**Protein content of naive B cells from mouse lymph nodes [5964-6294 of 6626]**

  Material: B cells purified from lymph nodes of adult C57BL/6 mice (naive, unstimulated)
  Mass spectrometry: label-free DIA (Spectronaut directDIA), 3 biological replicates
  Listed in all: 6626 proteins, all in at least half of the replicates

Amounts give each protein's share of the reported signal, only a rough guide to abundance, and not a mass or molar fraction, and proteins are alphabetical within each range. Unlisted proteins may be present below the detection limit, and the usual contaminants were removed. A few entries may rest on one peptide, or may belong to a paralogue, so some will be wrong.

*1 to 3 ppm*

| gene | accession |
| --- | --- |
| Adat2 | Q6P6J0 |
| Aebp2 | Q9Z248 |
| Aff1 | O88573 |
| Aggf1 | Q7TN31 |
| Agtrap | Q9WVK0 |
| Ammecr1 | Q9JHT5 |
| Arf2 | Q8BSL7 |
| Arfip2 | Q8K221 |
| Arid5a | Q3U108 |
| Asb6 | Q91ZU1 |
| Bfar | Q8R079 |
| Bloc1s6 | Q9R0C0 |
| Bpnt2 | Q80V26 |
| Bst2 | Q8R2Q8 |
| C7 | D3YXF5 |
| Ccdc167 | Q9D162 |
| Cdpf1 | Q8R3A2 |
| Cfap298 | Q8BL95 |
| Clk4 | O35493 |
| Cnep1r1 | Q3UJ81 |
| Cnnm3 | Q32NY4 |
| Coa3 | Q9D2R6 |
| Col18a1 | P39061 |
| Coq8b | Q566J8 |
| Cox17 | P56394 |
| Cox7a2 | P48771 |
| Cox7b | P56393 |
| Cyb5d2 | Q5SSH8 |
| Dennd11 | Q3UHG7 |
| Dnajb2 | Q9QYI5 |
| Dnajc14 | Q921R4 |
| Dnajc24 | Q91ZF0 |
| Dtd2 | Q8BHA3 |
| Eme2 | Q56A04 |
| Esrra | O08580 |
| Fhit | O89106 |
| Gabarap | Q9DCD6 |
| Gemin6 | Q9CX53 |
| Gins2 | Q9D600 |
| Gtpbp10 | Q8K013 |
| Hemgn | Q9ERZ0 |
| Hgfac | Q9R098 |
| Ice2 | Q3UZ18 |
| Klf2 | Q60843 |
| Lipt1 | Q8VCM4 |
| Ltb | P41155 |
| Lyz1 | P17897 |
| Mafg | O54790 |
| Map4k5 | Q8BPM2 |
| Marchf1 | Q6NZQ8 |
| Mkrn1 | Q9QXP6 |
| Mrpl57 | Q9CQF8 |
| Msi1 | Q61474 |
| Mt2 | P02798 |
| Mtres1 | Q9CQF4 |
| Mvk | Q9R008 |
| Nck2 | O55033 |
| Nkapd1 | E9PUQ3 |
| Noa1 | Q9JJG9 |
| P01662 | P01662 |
| P01747 | P01747 |
| Polk | Q9QUG2 |
| Ppp2r3c | Q9JK24 |
| Prkci | Q62074 |
| Pros1 | Q08761 |
| Prrc2b | Q7TPM1 |
| Ptdss2 | Q9Z1X2 |
| Rab11a | P62492 |
| Rbm43 | Q99J64 |
| Rest | Q8VIG1 |
| Rnf34 | Q99KR6 |
| Rps6kc1 | Q8BLK9 |
| Rufy2 | Q8R4C2 |
| Sdc4 | O35988 |
| Secisbp2l | Q6A098 |
| Senp8 | Q9D2Z4 |
| Setd6 | Q9CWY3 |
| Sft2d2 | Q8VD57 |
| Slc25a30 | Q9CR58 |
| Slc2a3 | P32037 |
| Slc35b1 | P97858 |
| Slc38a7 | Q8BWH0 |
| Slx4 | Q6P1D7 |
| Snapc1 | Q8K0S9 |
| Snapc4 | Q8BP86 |
| Snn | P61807 |
| Specc1l | Q2KN98 |
| Taf1a | P97357 |
| Taf1c | Q6PDZ2 |
| Tafazzin | Q91WF0 |
| Tax1bp3 | Q9DBG9 |
| Thap1 | Q8CHW1 |
| Timeless | Q9R1X4 |
| Tmem71 | Q149F5 |
| Tnik | P83510 |
| Tprn | A2AI08 |
| Trip13 | Q3UA06 |
| Tubal3 | Q3UX10 |
| Ube2b | P63147 |
| Ube2j2 | Q6P073 |
| Ubn2 | Q80WC1 |
| Ubxn2b | Q0KL01 |
| Uqcc1 | Q9CWU6 |
| Uqcr11 | Q9CPX8 |
| Usp28 | Q5I043 |
| Vcpkmt | Q8C436 |
| Yaf2 | Q99LW6 |
| Yif1a | Q91XB7 |
| Zbtb38 | Q3LR78 |
| Zbtb4 | Q5F293 |
| Zcchc9 | Q8R1J3 |
| Zmat1 | Q3V0C1 |
| Zmym1 | A2A7T8 |
| Znrf2 | Q71FD5 |

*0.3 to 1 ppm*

| gene | accession |
| --- | --- |
| Abcd4 | O89016 |
| Abhd13 | Q80UX8 |
| Acot11 | Q8VHQ9 |
| Acsm5 | Q8BGA8 |
| Adck5 | Q80V03 |
| Adprm | Q99KS6 |
| Alkbh4 | Q9D8F1 |
| Ammecr1l | Q8JZZ6 |
| Anapc10 | Q8K2H6 |
| Ankib1 | Q6ZPS6 |
| Antxr2 | Q6DFX2 |
| Asxl2 | Q8BZ32 |
| Atrip | Q8BMG1 |
| Aurkaip1 | Q9DCJ7 |
| Axin1 | O35625 |
| Bdp1 | Q571C7 |
| Bet1l | O35153 |
| Carmil1 | Q6EDY6 |
| Cbx6 | Q9DBY5 |
| Ccdc15 | Q8C9M2 |
| Ccdc61 | Q3UJV1 |
| Ccdc82 | Q6PG04 |
| Ccr7 | P47774 |
| Cd55b | Q61476 |
| Cdc42se1 | Q8BHL7 |
| Cdin1 | Q3U4G0 |
| Cdk10 | Q3UMM4 |
| Cemip2 | Q5FWI3 |
| Cenpq | Q9CPQ5 |
| Cenpu | Q8C4M7 |
| Cep164 | Q5DU05 |
| Cers4 | Q9D6J1 |
| Cers5 | Q9D6K9 |
| Cfap97 | Q6ZPR1 |
| Cfb | P04186 |
| Chd6 | A3KFM7 |
| Clcn3 | P51791 |
| Clec16a | Q80U30 |
| Cmtr2 | Q8BWQ4 |
| Cnr2 | P47936 |
| Cox7c | P17665 |
| Crebrf | Q8CDG5 |
| Csnk1g1 | Q8BTH8 |
| Cuedc2 | Q9CXX9 |
| D17h6s53e | Q9Z1R4 |
| Det1 | Q9D0A0 |
| Dnajb12 | Q9QYI4 |
| Dnajb5 | O89114 |
| Dnajc30 | P59041 |
| Dohh | Q99LN9 |
| Dpagt1 | P42867 |
| Dpy30 | Q99LT0 |
| Dusp15 | Q8R4V2 |
| Dusp22 | Q99N11 |
| Eapp | Q5BU09 |
| Efemp1 | Q8BPB5 |
| Elovl5 | Q8BHI7 |
| Entpd6 | Q3U0P5 |
| Ercc6 | F8VPZ5 |
| Faap100 | A2ACJ2 |
| Fam118a | Q91YN1 |
| Fbrs | Q8R089 |
| Fbxo45 | Q8K3B1 |
| Fem1aa | Q9Z2G1 |
| Fgb | Q8K0E8 |
| Fmc1 | Q9CR13 |
| Foxj3 | Q8BUR3 |
| Fpgs | P48760 |
| Gimap3 | Q99MI6 |
| Golm1 | Q91XA2 |
| Gramd1a | Q8VEF1 |
| Grn | P28798 |
| Grpel2 | O88396 |
| Gtpbp6 | Q3U6U5 |
| Haus2 | Q9CQS9 |
| Hbp1 | Q8R316 |
| Hhex | P43120 |
| Hook1 | Q8BIL5 |
| Ice1 | E9Q286 |
| Igf2bp3 | Q9CPN8 |
| Igh-VJ558 | P01758 |
| Ighv2-5 | A0A075B5Q3 |
| Ino80d | Q66JY2 |
| Ino80e | D3Z3H0 |
| Ip6k1 | Q6PD10 |
| Isoc2b | Q9DCC7 |
| Kbtbd2 | G3X9X1 |
| Kctd18 | Q6DI85 |
| Kctd8 | Q50H33 |
| Kdelr1 | Q99JH8 |
| Kdelr2 | Q9CQM2 |
| Kdm5b | Q80Y84 |
| Kiaa0319l | Q8K135 |
| Kif16b | B1AVY7 |
| Klf3 | Q60980 |
| Klhl42 | Q8BFQ9 |
| Lamc1 | P02468 |
| Lamtor5 | Q9D1L9 |
| Leprot | O89013 |
| Ly6a | P05533 |
| Man2a2 | Q8BRK9 |
| Mapk8ip3 | Q9ESN9 |
| Mfsd5 | Q921Y4 |
| Mmrn1 | B2RPV6 |
| Mnt | O08789 |
| Mterf4 | Q8BVN4 |
| Mthfd2 | P18155 |
| Mthfsd | Q3URQ7 |
| Mul1 | Q8VCM5 |
| Naaa | Q9D7V9 |
| Nab1 | Q61122 |
| Nat9 | Q3UG98 |
| Ndst1 | Q3UHN9 |
| Nek1 | P51954 |
| Nenf | Q9CQ45 |
| Ngrn | Q99KS2 |
| Niban3 | D3YZB0 |
| Notch2 | O35516 |
| Nr1h2 | Q60644 |
| Nthl1 | O35980 |
| Oasl2 | Q9Z2F2 |
| Oma1 | Q9D8H7 |
| Optn | Q8K3K8 |
| Ormdl1 | Q921I0 |
| Ormdl3 | Q9CPZ6 |
| Ostm1 | Q8BGT0 |
| Otulinl | Q3TVP5 |
| P18524 | P18524 |
| P18525 | P18525 |
| Paat | Q9D2Q3 |
| Pced1b | Q8BGX1 |
| Pcgf6 | Q99NA9 |
| Pcnx3 | Q8VI59 |
| Pdf | S4R2K0 |
| Peds1 | Q99LQ7 |
| Pfn2 | Q9JJV2 |
| Pgk2 | P09041 |
| Phlpp2 | Q8BXA7 |
| Phyh | O35386 |
| Pign | Q9R1S3 |
| Pik3r2 | O08908 |
| Pip4p2 | Q9CZX7 |
| Plaur | P35456 |
| Polr3h | Q9D2C6 |
| Ppm1e | Q80TL0 |
| Ppp1r35 | Q9D8C8 |
| Prdm15 | E9Q8T2 |
| Pygo2 | Q3V113 |
| Q91WE4 | Q91WE4 |
| Rab11fip1 | Q9D620 |
| Rab15 | Q8K386 |
| Rab31 | Q921E2 |
| Rbis | Q0VG62 |
| Rbm12b1 | Q80YR9 |
| Rbp4 | Q00724 |
| Rexo1 | Q7TT28 |
| Rft1 | Q8C3B8 |
| Rfxank | Q9Z205 |
| Rgs3 | Q9DC04 |
| Rlf | A2A7F4 |
| Rmi1 | Q9D4G9 |
| Rnf146 | Q9CZW6 |
| S100a10 | P08207 |
| Sbk1 | Q8QZX0 |
| Sec22a | Q8BH47 |
| Setd5 | Q5XJV7 |
| Sh2d2a | Q9QXK9 |
| Sh3bp5 | Q9Z131 |
| Sil1 | Q9EPK6 |
| Slc22a12 | Q8CFZ5 |
| Slc33a1 | Q99J27 |
| Slc35b4 | Q8CIA5 |
| Slc44a1 | Q6X893 |
| Slfn1 | Q9Z0I7 |
| Smad1 | P70340 |
| Snrnp35 | Q9D384 |
| Snrnp48 | Q9D361 |
| Snupn | Q80W37 |
| Spc25 | Q3UA16 |
| Spib | O35906 |
| Spns1 | Q8R0G7 |
| Sppl2a | Q9JJF9 |
| Sys1 | Q78S06 |
| Talpid3 | E9PV87 |
| Tcf12 | Q61286 |
| Tepsin | Q3U3N6 |
| Tjap1 | Q9DCD5 |
| Tle5 | P63002 |
| Tmem163 | Q8C996 |
| Tmem259 | Q8CIV2 |
| Tnrc6a | Q3UHK8 |
| Tnrc6c | Q3UHC0 |
| Traf4 | Q61382 |
| Traf6 | P70196 |
| Traf7 | Q922B6 |
| Trim11 | Q99PQ2 |
| Tubb2b | Q9CWF2 |
| Uba52 | P62984 |
| Unkl | Q5FWH2 |
| Urgcp | Q5NCI0 |
| Usp33 | Q8R5K2 |
| Usp6nl | Q80XC3 |
| Vamp5 | Q9Z2P8 |
| Zbtb17 | Q60821 |
| Zbtb44 | Q8R0A2 |
| Zdhhc18 | Q5Y5T2 |
| Zfand5 | O88878 |
| Zfp809 | G3X9G7 |
| Zkscan3 | Q91VW9 |
| Znf276 | Q8CE64 |
| Znf281 | Q99LI5 |
| Znf335 | A2A5K6 |
| Znf431 | E9QAG8 |
| Znf513 | Q6PD29 |
| Znhit2 | Q9QY66 |
| Znrd2 | P56873 |
| Zrsr2 | Q62377 |